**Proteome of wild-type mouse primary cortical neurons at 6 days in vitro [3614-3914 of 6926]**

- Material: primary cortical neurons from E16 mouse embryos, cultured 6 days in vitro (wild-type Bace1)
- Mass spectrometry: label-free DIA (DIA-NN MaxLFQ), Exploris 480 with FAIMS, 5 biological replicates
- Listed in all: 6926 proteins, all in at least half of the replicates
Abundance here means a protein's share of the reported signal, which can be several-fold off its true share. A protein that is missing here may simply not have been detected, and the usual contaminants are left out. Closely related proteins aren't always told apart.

Mthfd1l (Monofunctional C1-tetrahydrofolate synthase, mitochondrial): 23 ppm; Lrp8 (Low-density lipoprotein receptor-related protein 8): 23 ppm; Bloc1s3 (Biogenesis of lysosome-related organelles complex 1 subunit 3): 23 ppm; Slc38a2 (Sodium-coupled neutral amino acid symporter 2): 23 ppm; Ctc1 (CST complex subunit CTC1): 23 ppm; Ap3b1 (AP-3 complex subunit beta-1): 23 ppm; Scaf4 (SR-related and CTD-associated factor 4): 23 ppm; Scn2a (Sodium channel protein type 2 subunit alpha): 23 ppm; Uhrf1bp1 (UHRF1 (ICBP90)-binding protein 1): 23 ppm; Yrdc (Threonylcarbamoyl-AMP synthase): 23 ppm; Klhdc2 (Kelch domain-containing protein 2): 23 ppm; Usp48 (Ubiquitin carboxyl-terminal hydrolase 48): 23 ppm; Slc29a4 (Equilibrative nucleoside transporter 4): 23 ppm; Sgsm1 (Small G protein signaling modulator 1): 23 ppm; Tjp2 (Tight junction protein 2): 23 ppm; Mettl26 (Methyltransferase-like 26): 23 ppm; Dda1 (DET1- and DDB1-associated protein 1): 23 ppm; Ppfia1 (Ppfia1 protein): 23 ppm; Rab30 (Ras-related protein Rab-30): 23 ppm; Nr2f1 (COUP transcription factor 1): 23 ppm; Taok1 (Serine/threonine-protein kinase TAO1): 23 ppm; Mlst8 (Target of rapamycin complex subunit LST8): 23 ppm.
Cog8 (Conserved oligomeric Golgi complex subunit 8): 23 ppm; Mtmr2 (Phosphatidylinositol-3,5-bisphosphate 3-phosphatase MTMR2): 23 ppm; Nt5c3a (Cytosolic 5'-nucleotidase 3A): 23 ppm; Selenof (Selenoprotein F): 23 ppm; Pcbd2 (Pterin-4-alpha-carbinolamine dehydratase 2): 23 ppm; Prkab1 (5'-AMP-activated protein kinase subunit beta-1): 23 ppm; Plxnd1 (Plexin-D1): 23 ppm; Kiaa0319l (Dyslexia-associated protein KIAA0319-like protein): 23 ppm; Tmed1 (Transmembrane emp24 domain-containing protein 1): 23 ppm; Nup54 (Nuclear pore complex protein Nup54): 23 ppm; Wipf2 (WAS/WASL-interacting protein family member 2): 23 ppm; Fgd4 (FYVE, RhoGEF and PH domain-containing protein 4): 23 ppm; Ldb1 (LIM domain-binding protein 1): 23 ppm; Fbxl20 (F-box/LRR-repeat protein 20): 23 ppm; Tnc (Tenascin): 23 ppm; Rps6ka3 (Ribosomal protein S6 kinase alpha-3): 23 ppm; Mettl16 (RNA N(6)-adenosine-methyltransferase METTL16): 23 ppm; Ptpn13 (Tyrosine-protein phosphatase non-receptor type 13): 23 ppm; Slc25a17 (Peroxisomal membrane protein PMP34): 23 ppm; Zmym4 (Zinc finger MYM-type protein 4): 23 ppm; H6pd (GDH/6PGL endoplasmic bifunctional protein): 23 ppm; Cic (Protein capicua homolog): 23 ppm.
Smim26 (Gene model 561, (NCBI)): 22 ppm; Gabrb1/Gabrb3/Gabrb2 (Gamma-aminobutyric acid receptor subunit beta-1): 22 ppm; Lars2 (Probable leucine--tRNA ligase, mitochondrial): 22 ppm; Pak1ip1 (p21-activated protein kinase-interacting protein 1): 22 ppm; Slc7a1 (High affinity cationic amino acid transporter 1): 22 ppm; Dzip3 (E3 ubiquitin-protein ligase DZIP3): 22 ppm; Ctps2 (CTP synthase 2): 22 ppm; Abcb8 (Mitochondrial potassium channel ATP-binding subunit): 22 ppm; Rwdd4 (RWD domain-containing protein 4): 22 ppm; Kct2 (Keratinocyte-associated transmembrane protein 2): 22 ppm; Kif1b (Kinesin-like protein KIF1B): 22 ppm; Arg2 (Arginase-2, mitochondrial): 22 ppm; Ctsc (Dipeptidyl peptidase 1): 22 ppm; Fbxo2 (F-box only protein 2): 22 ppm; Dchs1 (Protocadherin-16): 22 ppm; Ppie (Peptidyl-prolyl cis-trans isomerase E): 22 ppm; Meaf6 (Chromatin modification-related protein MEAF6): 22 ppm; Rmdn1 (Regulator of microtubule dynamics protein 1): 22 ppm; Llgl1 (Lethal(2) giant larvae protein homolog 1): 22 ppm; Cwf19l1 (CWF19-like protein 1): 22 ppm; Cpsf3 (Cleavage and polyadenylation specificity factor subunit 3): 22 ppm; Tspyl4 (Testis-specific Y-encoded-like protein 4): 22 ppm.
Slc1a1 (Excitatory amino acid transporter 3): 22 ppm; Flad1 (FAD synthase): 22 ppm; Tmem147 (BOS complex subunit TMEM147): 22 ppm; Bscl2 (Seipin): 22 ppm; Slco3a1 (Solute carrier organic anion transporter family member 3A1): 22 ppm; Ewsr1 (RNA-binding protein EWS): 22 ppm; Gan (Gigaxonin): 22 ppm; Epha5 (Ephrin type-A receptor 5): 22 ppm; Mast1 (Microtubule-associated serine/threonine-protein kinase 1): 22 ppm; Klhl9 (Kelch-like protein 9): 22 ppm; Osbpl11 (Oxysterol-binding protein-related protein 11): 22 ppm; Rnf20 (E3 ubiquitin-protein ligase BRE1A): 22 ppm; Znf316 (Zinc finger protein 316): 22 ppm; Clpx (ATP-dependent clpX-like chaperone, mitochondrial): 22 ppm; Prnp (Major prion protein): 22 ppm; Gpr107 (Protein GPR107): 22 ppm; Znf385a (Zinc finger protein 385A): 22 ppm; Trappc14 (Trafficking protein particle complex subunit 14): 22 ppm; Sptlc1 (Serine palmitoyltransferase 1): 22 ppm; Fam91a1 (Protein FAM91A1): 22 ppm; Ntan1 (Protein N-terminal asparagine amidohydrolase): 22 ppm; Mark4 (MAP/microtubule affinity-regulating kinase 4): 22 ppm.
Ints1 (Integrator complex subunit 1): 22 ppm; Nemf (Ribosome quality control complex subunit NEMF): 22 ppm; Mapk9 (Mitogen-activated protein kinase 9): 22 ppm; Myh14 (Myosin-14): 22 ppm; Mrps30 (Large ribosomal subunit protein mL65): 22 ppm; Ythdc2 (3'-5' RNA helicase YTHDC2): 22 ppm; Tpmt (Thiopurine S-methyltransferase): 22 ppm; Strip1 (Striatin-interacting protein 1): 22 ppm; Epha4 (Ephrin type-A receptor 4): 22 ppm; Crot (Peroxisomal carnitine O-octanoyltransferase): 22 ppm; Ccdc9 (Coiled-coil domain-containing protein 9): 22 ppm; Gulp1 (PTB domain-containing engulfment adapter protein 1): 22 ppm; Vps50 (Syndetin): 22 ppm; Ift27 (Intraflagellar transport protein 27 homolog): 22 ppm; Sdf4 (45 kDa calcium-binding protein): 22 ppm; Nubp2 (Cytosolic Fe-S cluster assembly factor NUBP2): 22 ppm; Dazap1 (DAZ-associated protein 1): 22 ppm; Rem2 (GTP-binding protein REM 2): 22 ppm; Arpc1b (Actin-related protein 2/3 complex subunit 1B): 22 ppm; Senp3 (Sentrin-specific protease 3): 22 ppm; Chmp6 (Charged multivesicular body protein 6): 22 ppm; Zfyve9 (Zinc finger FYVE domain-containing protein): 22 ppm.
Htt (Huntingtin): 22 ppm; Celsr3 (Cadherin EGF LAG seven-pass G-type receptor 3): 22 ppm; Gys1 (Glycogen [starch] synthase, muscle): 22 ppm; Tssc4 (U5 small nuclear ribonucleoprotein TSSC4): 22 ppm; Commd1 (COMM domain-containing protein 1): 22 ppm; Scfd2 (Sec1 family domain-containing protein 2): 22 ppm; Sike1 (Suppressor of IKBKE 1): 22 ppm; Scg3 (Secretogranin-3): 22 ppm; Surf1 (Surfeit locus protein 1): 21 ppm; Faah (Fatty-acid amide hydrolase 1): 21 ppm; Lactb (Serine beta-lactamase-like protein LACTB, mitochondrial): 21 ppm; Ankle2 (Ankyrin repeat and LEM domain-containing protein 2): 21 ppm; Klc4 (Kinesin light chain 4): 21 ppm; Gdpd5 (Glycerophosphodiester phosphodiesterase domain-containing protein 5): 21 ppm; Dtnb/Dtna (Dystrobrevin beta): 21 ppm; Ago3/Ago2/Ago1 (Protein argonaute-3): 21 ppm; Trmt5 (tRNA (guanine(37)-N(1))-methyltransferase): 21 ppm; Dnajc17 (DnaJ homolog subfamily C member 17): 21 ppm; Pnkp (Bifunctional polynucleotide phosphatase/kinase): 21 ppm; Ranbp2 (E3 SUMO-protein ligase RanBP2): 21 ppm; Lrfn1 (Leucine-rich repeat and fibronectin type III domain-containing protein 1): 21 ppm; Setd7 (Histone-lysine N-methyltransferase SETD7): 21 ppm.
Zfyve19 (Abscission/NoCut checkpoint regulator): 21 ppm; Hs1bp3 (HCLS1-binding protein 3): 21 ppm; Nap1l1 (Nucleosome assembly protein 1-like 1): 21 ppm; Tm2d2 (TM2 domain-containing protein 2): 21 ppm; Rprd1a (Regulation of nuclear pre-mRNA domain-containing protein 1A): 21 ppm; Cdk19/Cdk8 (Cyclin-dependent kinase 19): 21 ppm; Pdk1 ([Pyruvate dehydrogenase (acetyl-transferring)] kinase isozyme 1, mitochondrial): 21 ppm; Pcid2 (PCI domain-containing protein 2): 21 ppm; Phldb1 (Pleckstrin homology-like domain family B member 1): 21 ppm; Apaf1 (Apoptotic protease-activating factor 1): 21 ppm; Minpp1 (Multiple inositol polyphosphate phosphatase 1): 21 ppm; Rassf2 (Ras association domain-containing protein 2): 21 ppm; Arhgap21 (Rho GTPase-activating protein 21): 21 ppm; Smarcad1 (SWI/SNF-related matrix-associated actin-dependent regulator of chromatin subfamily A containing DEAD/H box 1): 21 ppm; Igf2bp1 (Insulin-like growth factor 2 mRNA-binding protein 1): 21 ppm; Exosc10 (Exosome complex component 10): 21 ppm; Acss2 (Acetyl-coenzyme A synthetase, cytoplasmic): 21 ppm; Mrpl47 (Large ribosomal subunit protein uL29m): 21 ppm; Hint3 (Adenosine 5'-monophosphoramidase HINT3): 21 ppm; Pih1d1 (PIH1 domain-containing protein 1): 21 ppm; Gng3 (Guanine nucleotide-binding protein G(I)/G(S)/G(O) subunit gamma-3): 21 ppm; Mpped1 (Metallophosphoesterase domain-containing protein 1): 21 ppm.
Creg1 (Protein CREG1): 21 ppm; Amt (Aminomethyltransferase, mitochondrial): 21 ppm; Trip12 (E3 ubiquitin-protein ligase TRIP12): 21 ppm; Chka (Choline kinase alpha): 21 ppm; Stard7 (StAR-related lipid transfer protein 7, mitochondrial): 21 ppm; Sec24a (Protein transport protein Sec24A): 21 ppm; Adhfe1 (Hydroxyacid-oxoacid transhydrogenase, mitochondrial): 21 ppm; Slit1 (Slit homolog 1 protein): 21 ppm; Akap8l (A-kinase anchor protein 8-like): 21 ppm; Maged1 (Melanoma-associated antigen D1): 21 ppm; Edem3 (ER degradation-enhancing alpha-mannosidase-like protein 3): 21 ppm; Vps33b (Vacuolar protein sorting-associated protein 33B): 21 ppm; Tex10 (Testis-expressed protein 10): 21 ppm; Slc38a7 (Sodium-coupled neutral amino acid transporter 7): 21 ppm; Med17 (Mediator of RNA polymerase II transcription subunit 17): 21 ppm; Rgs10 (Regulator of G-protein signaling 10): 21 ppm; Adi1 (Acireductone dioxygenase): 21 ppm; Mgrn1 (E3 ubiquitin-protein ligase MGRN1): 21 ppm; Sfrp1 (Secreted frizzled-related protein 1): 21 ppm; Lrrc8a (Volume-regulated anion channel subunit LRRC8A): 21 ppm; Rnf185 (E3 ubiquitin-protein ligase RNF185): 21 ppm; Col13a1 (Collagen alpha-1(XIII) chain): 21 ppm.
Ppm1f (Protein phosphatase 1F): 21 ppm; Disp2 (Protein dispatched homolog 2): 21 ppm; Vamp4 (Vesicle-associated membrane protein 4): 21 ppm; Nkiras2 (NF-kappa-B inhibitor-interacting Ras-like protein 2): 21 ppm; Gmpr2 (GMP reductase 2): 21 ppm; Specc1l (Cytospin-A): 21 ppm; Washc5 (WASH complex subunit 5): 21 ppm; Wdr33 (pre-mRNA 3' end processing protein WDR33): 21 ppm; Adar (Double-stranded RNA-specific adenosine deaminase): 21 ppm; Uck2 (Uridine-cytidine kinase 2): 21 ppm; Nup153 (Nuclear pore complex protein Nup153): 21 ppm; Chn1 (N-chimaerin): 21 ppm; Celsr2 (Cadherin EGF LAG seven-pass G-type receptor 2): 21 ppm; Mapk8ip1 (C-Jun-amino-terminal kinase-interacting protein 1): 21 ppm; Phf3 (PHD finger protein 3): 21 ppm; Hpf1 (Histone PARylation factor 1): 21 ppm; Mios (GATOR2 complex protein MIOS): 21 ppm; Pfkp (ATP-dependent 6-phosphofructokinase, platelet type): 21 ppm; Gk (Glycerol kinase): 21 ppm; Gosr2 (Golgi SNAP receptor complex member 2): 21 ppm; Ccdc12 (Coiled-coil domain-containing protein 12): 21 ppm; Slc2a1 (Solute carrier family 2, facilitated glucose transporter member 1): 21 ppm.
Arfgef3 (Brefeldin A-inhibited guanine nucleotide-exchange protein 3): 21 ppm; Phc2 (Polyhomeotic-like protein 2): 21 ppm; Nanp (N-acylneuraminate-9-phosphatase): 21 ppm; Rmc1 (Regulator of MON1-CCZ1 complex): 21 ppm; Cdc42ep4 (Cdc42 effector protein 4): 21 ppm; Trappc11 (Trafficking protein particle complex subunit 11): 21 ppm; Iqsec1 (IQ motif and SEC7 domain-containing protein 1): 21 ppm; Sun2 (SUN domain-containing protein 2): 21 ppm; Mycbp2 (E3 ubiquitin-protein ligase MYCBP2): 21 ppm; Impact (Protein IMPACT): 20 ppm; Gabrg2 (Gamma-aminobutyric acid receptor subunit gamma-2): 20 ppm; Q9CYI0 (Protein Njmu-R1): 20 ppm; Serinc3 (Serine incorporator 3): 20 ppm; Zeb2 (Zinc finger E-box-binding homeobox 2): 20 ppm; Setdb1 (Histone-lysine N-methyltransferase SETDB1): 20 ppm; Polr1c (DNA-directed RNA polymerases I and III subunit RPAC1): 20 ppm; Rundc3b (RUN domain-containing protein 3B): 20 ppm; Ep400 (E1A-binding protein p400): 20 ppm; Cdk7 (Cyclin-dependent kinase 7): 20 ppm; Nipsnap3b (Protein NipSnap homolog 3B): 20 ppm; Tra2b (Transformer-2 protein homolog beta): 20 ppm; Tspan13 (Tetraspanin-13): 20 ppm.
Zmpste24 (CAAX prenyl protease 1 homolog): 20 ppm; Pde1b (Dual specificity calcium/calmodulin-dependent 3',5'-cyclic nucleotide phosphodiesterase 1B): 20 ppm; Adck1 (AarF domain-containing protein kinase 1): 20 ppm; Colgalt1 (Procollagen galactosyltransferase 1): 20 ppm; Arhgef11 (Rho guanine nucleotide exchange factor (GEF) 11): 20 ppm; Dhcr24 (Delta(24)-sterol reductase): 20 ppm; Yy1 (Transcriptional repressor protein YY1): 20 ppm; Dock4 (Dedicator of cytokinesis protein 4): 20 ppm; Cpne5/Cpne8 (Copine-5): 20 ppm; Dsp (Desmoplakin): 20 ppm; Psme4 (Proteasome activator complex subunit 4): 20 ppm; Pde4dip (Myomegalin): 20 ppm; Ptbp3 (Polypyrimidine tract-binding protein 3): 20 ppm; Gba2 (Non-lysosomal glucosylceramidase): 20 ppm; Washc2 (WASH complex subunit 2): 20 ppm; Robo2 (Roundabout homolog 2): 20 ppm; Arhgap32 (Rho GTPase-activating protein 32): 20 ppm; Aktip (AKT-interacting protein): 20 ppm; Zc3h14 (Zinc finger CCCH domain-containing protein 14): 20 ppm; Atp2b3 (Calcium-transporting ATPase): 20 ppm; Ubr5 (E3 ubiquitin-protein ligase UBR5): 20 ppm; Akt1s1 (Proline-rich AKT1 substrate 1): 20 ppm.
Usp32 (Ubiquitin carboxyl-terminal hydrolase 32): 20 ppm; Lyrm2 (LYR motif-containing protein 2): 20 ppm; Gabra1 (Gamma-aminobutyric acid receptor subunit alpha-1): 20 ppm; Nub1 (NEDD8 ultimate buster 1): 20 ppm; Xkr4 (XK-related protein 4): 20 ppm; Bop1 (Ribosome biogenesis protein BOP1): 20 ppm; Frs2 (Fibroblast growth factor receptor substrate 2): 20 ppm; Dcun1d5 (DCN1-like protein 5): 20 ppm; Tbc1d22a (TBC1 domain family member 22A): 20 ppm; Fam114a2 (Protein FAM114A2): 20 ppm; Crtac1 (Cartilage acidic protein 1): 20 ppm; Tubb6 (Tubulin beta-6 chain): 20 ppm; Dctpp1 (dCTP pyrophosphatase 1): 20 ppm; Pdpr (Pyruvate dehydrogenase phosphatase regulatory subunit, mitochondrial): 20 ppm; Q9CYS6 (Uncharacterized protein C2orf72 homolog): 20 ppm; Plin3 (Perilipin-3): 20 ppm; Rb1cc1 (RB1-inducible coiled-coil protein 1): 20 ppm; Mbd3 (Methyl-CpG-binding domain protein 3): 20 ppm; Slc37a4 (Solute carrier family 37 (glucose-6-phosphate transporter), member 4): 20 ppm; Dus3l (tRNA-dihydrouridine(47) synthase [NAD(P)(+)]-like): 20 ppm; Ablim2 (Actin-binding LIM protein 2): 20 ppm; Dner (Delta and Notch-like epidermal growth factor-related receptor): 20 ppm.
Armcx2 (Armadillo repeat-containing X-linked protein 2): 20 ppm; Gmppa (Mannose-1-phosphate guanylyltransferase regulatory subunit alpha): 20 ppm; Pdcd2 (Programmed cell death protein 2): 20 ppm; Mipep (Mitochondrial intermediate peptidase): 20 ppm; Pdpn (Podoplanin): 20 ppm; Tmem245 (Transmembrane protein 245): 20 ppm; Tram1 (Translocating chain-associated membrane protein 1): 20 ppm; Wwox (WW domain-containing oxidoreductase): 20 ppm; Thoc7 (THO complex subunit 7 homolog): 20 ppm; Hdac5 (Histone deacetylase 5): 20 ppm; Asap1 (Arf-GAP with SH3 domain, ANK repeat and PH domain-containing protein 1): 20 ppm; Prmt7 (Protein arginine N-methyltransferase 7): 20 ppm; Gla (Alpha-galactosidase A): 20 ppm; Gabpa (GA-binding protein alpha chain): 20 ppm; Ppm1l (Protein phosphatase 1L): 20 ppm; Usp19 (Ubiquitin carboxyl-terminal hydrolase 19): 20 ppm; Slc9a7 (Sodium/hydrogen exchanger 7): 20 ppm; Rragc (Ras-related GTP-binding protein C): 20 ppm; Inpp5a (Inositol polyphosphate-5-phosphatase A): 20 ppm; Mrpl18 (Large ribosomal subunit protein uL18m): 20 ppm; Uap1l1 (UDP-N-acetylhexosamine pyrophosphorylase-like protein 1): 20 ppm; Cntnap2 (Contactin-associated protein-like 2): 20 ppm.
Plod3 (Multifunctional procollagen lysine hydroxylase and glycosyltransferase LH3): 20 ppm; Qtrt1 (Queuine tRNA-ribosyltransferase catalytic subunit 1): 20 ppm; Rfc2 (Replication factor C subunit 2): 20 ppm; Skic3 (Superkiller complex protein 3): 19 ppm; Pip4k2c (Phosphatidylinositol 5-phosphate 4-kinase type-2 gamma): 19 ppm; Patl1 (Protein PAT1 homolog 1): 19 ppm; Ccz1 (Vacuolar fusion protein CCZ1 homolog): 19 ppm; Nup160 (Nuclear pore complex protein Nup160): 19 ppm; Mrpl22 (Large ribosomal subunit protein uL22m): 19 ppm; Srpk1 (SRSF protein kinase 1): 19 ppm; Gamt (Guanidinoacetate N-methyltransferase): 19 ppm; Slc35f6 (Solute carrier family 35 member F6): 19 ppm; Pfkfb2 (6-phosphofructo-2-kinase/fructose-2,6-bisphosphatase 2): 19 ppm; Zcchc8 (Zinc finger CCHC domain-containing protein 8): 19 ppm; Rai14 (Ankycorbin): 19 ppm.